# AP-4 complex accessory subunit RUSC2 (RUSC2), Homo sapiens

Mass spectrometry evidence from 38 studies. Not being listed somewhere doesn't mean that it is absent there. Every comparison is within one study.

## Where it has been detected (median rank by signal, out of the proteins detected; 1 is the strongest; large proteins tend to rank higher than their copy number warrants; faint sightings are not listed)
- skin organoid epidermis  rank 1900 of 7100 (1 study)
- C-33 A cells  rank 930 of 1400 (1 study)
- endothelial colony forming cells  rank 2900 of 8300 (1 study)
- OVCAR-8 cells  rank 3200 of 6000 (1 study)
- Huh7 cells  rank 4700 of 10000 (2 studies, 2200 to 7200)
- A-498 cells  rank 4100 of 7400 (1 study)
- D283 Med cells  rank 4800 of 9600 (1 study)
- SUM159PT cells  rank 4500 of 7200 (1 study)
- LS180 cells  rank 5900 of 11000 (1 study)
- HFFF-TERT fibroblasts (Homo sapiens with Human betaherpesvirus 5)  rank 5300 of 7800 (1 study)
- A375 cells  rank 5900 of 9000 (1 study)
- prefrontal cortex  rank 5800 of 8500 (1 study)
- IMR-90 cells  rank 5900 of 8800 (1 study)
- MDA-MB-468 cells  rank 6500 of 11000 (1 study)
- HCT116 cells  rank 6700 of 9900 (2 studies, 6000 to 7400)
- SK-MEL-28 cells  rank 7100 of 11000 (1 study)
- 1321N1 cells  rank 7200 of 11000 (1 study)
- HEK293 cells  rank 7400 of 11000 (1 study)

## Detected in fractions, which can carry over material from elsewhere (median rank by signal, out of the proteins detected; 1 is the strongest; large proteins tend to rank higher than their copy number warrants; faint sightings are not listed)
- H1299 cells, nuclear inclusions  rank 1000 of 3300 (1 study)

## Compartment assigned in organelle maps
- cytosol  NCI-H2009 cells, SGBS preadipocytes

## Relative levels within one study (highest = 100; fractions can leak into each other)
- BT-549 cells 100, SK-BR-3 cells 50, HCC1569 cells 48, HCC1937 cells 45, down to HCC1954 cells 23

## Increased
- covalent PIN1 inhibitor CL71 vs DMSO, in cultured human cells: 1.4x (n=2)
- elesclomol with CuCl2 vs vehicle (DMSO), in human HT-1080 fibrosarcoma cells: 1.3x (n=3)
- hydrogen peroxide (2 h, lysed 24 h later) vs untreated, in proliferative early-passage human IMR90 lung fibroblasts: 1.6x (n=3)
- 8 uM Bortezomib (4 h) vs untreated, proliferative cells, in human IMR90 lung fibroblasts: 1.5x (n=4)
- day 6 vs day 0 of neuronal differentiation, in H9 human embryonic stem cells differentiating into induced neurons by NGN2 induction: 1.5x (n=2)
- day 8 vs day 0 of neuronal differentiation, in H9 human embryonic stem cells differentiating into induced neurons by NGN2 induction: 1.9x (n=2)
- day 10 vs day 0 of neuronal differentiation, in H9 human embryonic stem cells differentiating into induced neurons by NGN2 induction: 2.2x (n=2)
- day 12 vs day 0 of neuronal differentiation, in H9 human embryonic stem cells differentiating into induced neurons by NGN2 induction: 2.2x (n=2)
- ALKAL2 with lorlatinib vs ALKAL2 alone, 24 h, in human NB1 neuroblastoma cells: 1.6x (n=2)
- compound T (48 h) vs DMSO, in human PC3 cells: 1.6x (n=3)
- TBXT-inhibiting DARPin D4 vs control DARPin E3_5, both with non-targeting sgRNA, in human UM-Chor1 chordoma cells expressing Cas9: 1.5x (n=3)

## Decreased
- Torin plus ATR inhibitor vs Torin alone, in cultured human cells (FamB set): 1.6x (n=4)
- iPSC 201B7 vs parental dermal fibroblasts, in human induced pluripotent stem cells 201B7 vs human dermal fibroblasts HDF1388 in culture: 1.6x (n=3)
- palbociclib (7 days) vs DMSO, serum-free medium for the last 24 h, in human MDA-MB-231 breast cancer cells: 1.5x (n=3)
- ALKAL2 (24 h) vs untreated, in human NB1 neuroblastoma cells: 1.6x (n=2)
- 10 µM TCBPA vs DMSO (8 days), in in vitro differentiated human SGBS adipocytes: 1.7x (n=4)
- MVA infection (12 h) vs mock-infected (12 h), in PMA-differentiated human THP-1 macrophages: 2.3x (n=2)
- MVA infection with cytosine arabinoside (12 h) vs mock-infected (12 h), in PMA-differentiated human THP-1 macrophages: 2.1x (n=2)
- heat-inactivated MVA (12 h) vs mock-infected (12 h), in PMA-differentiated human THP-1 macrophages: 1.7x (n=2)

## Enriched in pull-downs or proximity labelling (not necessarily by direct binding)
- p62 pull-down vs IgG control, untreated cells, in anti-p62 immunoprecipitates from human A549 cells vs IgG control immunoprecipitates from human A549 cells: 3.2x (n=4)
- N-terminally tagged ULK1 proximity labeling vs HA-miniTURBO-GFP, in miniTURBO proximity-labeling pull-downs from human cells stably expressing HA-miniTURBO constructs: 2.5x (n=3)
- C-terminally tagged ULK1 proximity labeling vs HA-miniTURBO-GFP, in miniTURBO proximity-labeling pull-downs from human cells stably expressing HA-miniTURBO constructs: 3.4x (n=3)
- N-terminally tagged ATG13 proximity labeling vs HA-miniTURBO-GFP, in miniTURBO proximity-labeling pull-downs from human cells stably expressing HA-miniTURBO constructs: 4.1x (n=3)
- C-terminally tagged ATG13 proximity labeling vs HA-miniTURBO-GFP, in miniTURBO proximity-labeling pull-downs from human cells stably expressing HA-miniTURBO constructs: 3.4x (n=3)
- PSMA4-miniTurbo pull-down vs miniTurbo-only control pull-down, both untreated, in streptavidin pull-downs of biotinylated proteins from human HEK293 (Flp-In T-REx) cells expressing PSMA4-miniTurbo vs streptavidin pull-downs of biotinylated proteins from human HEK293 (Flp-In T-REx) cells expressing miniTurbo alone: 2x (n=4)
- GFP-TRIB3 pull-down vs GFP alone, in anti-GFP pull-downs from human HEK293T cells transiently expressing GFP-fusion proteins: quantified only in TRIB3 WT (n=3)
- GFP-TRIB3 N-terminal deletion pull-down vs GFP alone, in anti-GFP pull-downs from human HEK293T cells transiently expressing GFP-fusion proteins: quantified only in TRIB3 dN (n=3)
- GFP-TRIB3 C-terminal deletion pull-down vs GFP alone, in anti-GFP pull-downs from human HEK293T cells transiently expressing GFP-fusion proteins: quantified only in TRIB3 dC (n=3)
- APEX2-ULK1-K46I vs APEX2 alone, both tethered to mitochondria, in APEX2 proximity-labelling streptavidin pull-downs from human U2OS Flp-In T-REx cells expressing mitochondria-anchored FRB-FIS1: quantified only in ULK1 K46I (n=3)

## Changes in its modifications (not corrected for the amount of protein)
- S1368 phosphorylation (Q8N2Y8): DYRK1A(WT)-SFB overexpression vs parental, in human RPE-1 retinal pigment epithelial cells: 1.9x higher (n=4)
- S1368 phosphorylation (Q8N2Y8): kinase-dead DYRK1A(K188R)-SFB vs wild-type DYRK1A-SFB overexpression, in human RPE-1 retinal pigment epithelial cells: 1.7x lower (n=4)
- S536 phosphorylation (Q8N2Y8): DYRK1B-SFB overexpression (doxycycline, 36 h) vs DYRK1B control line, in human RPE1 epithelial cells: 1.3x lower (n=2)
- S536 phosphorylation (Q8N2Y8): DYRK1A(WT)-SFB overexpression vs parental, in human RPE-1 retinal pigment epithelial cells: 1.5x higher (n=4)
- S536 phosphorylation (Q8N2Y8): kinase-dead DYRK1A(K188R)-SFB vs wild-type DYRK1A-SFB overexpression, in human RPE-1 retinal pigment epithelial cells: 1.6x lower (n=4)
- S536 phosphorylation (Q8N2Y8): differentiated adipocytes (solvent) vs preadipocytes, in differentiated human SGBS adipocytes at day 12 vs human SGBS preadipocytes: 6.3x lower (n=4)
- S543 phosphorylation (Q8N2Y8): 10% serum (10 min) vs untreated, in human cardiac myocytes (HCM) in culture: 12x higher (n=4)
- S559 phosphorylation (Q8N2Y8): 10% serum (10 min) vs untreated, in human cardiac myocytes (HCM) in culture: 2.3x lower (n=4)
- S559 phosphorylation (Q8N2Y8): 10% serum (10 min) vs untreated, in human HaCaT cells: 3.6x lower (n=4)
- S574 phosphorylation (Q8N2Y8): DYRK1A(WT)-SFB overexpression vs parental, in human RPE-1 retinal pigment epithelial cells: 2.1x higher (n=4)
- S574 phosphorylation (Q8N2Y8): kinase-dead DYRK1A(K188R)-SFB vs wild-type DYRK1A-SFB overexpression, in human RPE-1 retinal pigment epithelial cells: 2.2x lower (n=4)
- S781 phosphorylation (Q8N2Y8): Salmonella infection (30 min) vs uninfected, in human HCT116 cells: 1.8x higher (n=3)
- S781 phosphorylation (Q8N2Y8): Salmonella infection (2 h) vs uninfected, in human HCT116 cells: 2.4x higher (n=3)